Proximity labelling of an RNA-binding-deficient TTP zinc-finger mutant versus GFP in human HEK293T cells

Tristetraprolin (TTP, ZFP36) binds AU-rich mRNAs through two zinc fingers and promotes their decay. Here a zinc-finger mutant of TTP, unable to bind RNA, was fused to the peroxidase APEX2 and induced with doxycycline in HEK293T cells; biotinylated neighbouring proteins were captured with streptavidin and compared with a GFP-APEX2 control.

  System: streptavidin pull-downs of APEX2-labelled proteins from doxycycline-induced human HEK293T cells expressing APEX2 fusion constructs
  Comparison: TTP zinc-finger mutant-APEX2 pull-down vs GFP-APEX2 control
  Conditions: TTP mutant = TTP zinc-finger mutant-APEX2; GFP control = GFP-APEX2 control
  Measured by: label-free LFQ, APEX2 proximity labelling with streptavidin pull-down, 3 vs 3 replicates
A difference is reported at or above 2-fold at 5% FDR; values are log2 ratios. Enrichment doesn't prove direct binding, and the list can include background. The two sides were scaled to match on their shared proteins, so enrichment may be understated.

Of 2694 proteins compared, 47 were enriched.

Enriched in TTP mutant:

| gene | protein | log2 ratio | same direction in |
| --- | --- | --- | --- |
| MID1 | E3 ubiquitin-protein ligase Midline-1 | +4.0 | 3/3 |
| TAF15 | TATA-binding protein-associated factor 2N | +2.3 | 3/3 |
| SCRN3 | Secernin-3 | +2.3 | 3/3 |
| PCYT1A | Choline-phosphate cytidylyltransferase A | +1.7 | 3/3 |
| CRYBG3 | Very large A-kinase anchor protein | +1.7 | 3/3 |
| NSRP1 | Nuclear speckle splicing regulatory protein 1 | +1.7 | 3/3 |
| OTUD5 | OTU domain-containing protein 5 | +1.7 | 3/3 |
| FOXK1 | Forkhead box protein K1 | +1.6 | 3/3 |
| WRNIP1 | ATPase WRNIP1 | +1.6 | 3/3 |
| ZMYM2 | Zinc finger MYM-type protein 2 | +1.6 | 3/3 |
| NCOR2 | Nuclear receptor corepressor 2 | +1.6 | 3/3 |
| MSL1 | Male-specific lethal 1 homolog | +1.6 | 3/3 |
| CASP8AP2 | CASP8-associated protein 2 | +1.5 | 3/3 |
| RANBP2 | E3 SUMO-protein ligase RanBP2 | +1.5 | 3/3 |
| IGF2BP2 | Insulin-like growth factor 2 mRNA-binding protein 2 | +1.5 | 3/3 |
| ALDH1A2 | Retinal dehydrogenase 2 | +1.4 | 3/3 |
| BBX | HMG box transcription factor BBX | +1.4 | 3/3 |
| DCTPP1 | dCTP pyrophosphatase 1 | +1.3 | 3/3 |
| ATP7A | Copper-transporting ATPase 1 | +1.3 | 3/3 |
| MED1 | Mediator of RNA polymerase II transcription subunit 1 | +1.3 | 3/3 |
| SUZ12 | Polycomb protein SUZ12 | +1.3 | 3/3 |
| POP1 | Ribonucleases P/MRP protein subunit POP1 | +1.3 | 3/3 |
| PHLDB2 | Pleckstrin homology-like domain family B member 2 | +1.3 | 3/3 |
| AKAP8 | A-kinase anchor protein 8 | +1.3 | 3/3 |
| NFATC1 | Nuclear factor of activated T-cells, cytoplasmic 1 | +1.3 | 3/3 |
| ISYNA1 | Inositol-3-phosphate synthase 1 | +1.3 | 3/3 |
| APIP | Methylthioribulose-1-phosphate dehydratase | +1.3 | 3/3 |
| SPAG5 | Sperm-associated antigen 5 | +1.3 | 3/3 |
| MPDZ | Multiple PDZ domain protein | +1.2 | 3/3 |
| UBXN7 | UBX domain-containing protein 7 | +1.2 | 3/3 |
| ZNF703 | Zinc finger protein 703 | +1.2 | 3/3 |
| ZNF217 | Zinc finger protein 217 | +1.2 | 3/3 |
| OBI1 | ORC ubiquitin ligase 1 | +1.2 | 3/3 |
| ATAD5 | ATPase family AAA domain-containing protein 5 | +1.1 | 3/3 |
| ZBTB10 | Zinc finger and BTB domain-containing protein 10 | +1.1 | 3/3 |
| HCCS | Holocytochrome c-type synthase | +1.1 | 3/3 |
| PRR12 | Proline-rich protein 12 | +1.1 | 3/3 |
| CARHSP1 | Calcium-regulated heat-stable protein 1 | +1.1 | 3/3 |
| WAPL | Wings apart-like protein homolog | +1.1 | 3/3 |
| ARID2 | AT-rich interactive domain-containing protein 2 | +1.1 | 3/3 |
| NPAT | Protein NPAT | +1.1 | 3/3 |
| USP28 | Ubiquitin carboxyl-terminal hydrolase 28 | +1.1 | 3/3 |
| MTUS1 | Microtubule-associated tumor suppressor 1 | +1.0 | 3/3 |
| ACLY | ATP-citrate synthase | +1.0 | 3/3 |
| PRKDC | DNA-dependent protein kinase catalytic subunit | +1.0 | 3/3 |
| FAM193B | Protein FAM193B | +1.0 | 3/3 |
| EWSR1 | RNA-binding protein EWS | +1.0 | 3/3 |

Enrichment is modest, and many of the enriched proteins are nuclear, including TAF15, EWSR1, NCOR2, MED1, FOXK1 and SUZ12. Core CCR4-NOT and decapping factors are not among the most enriched proteins.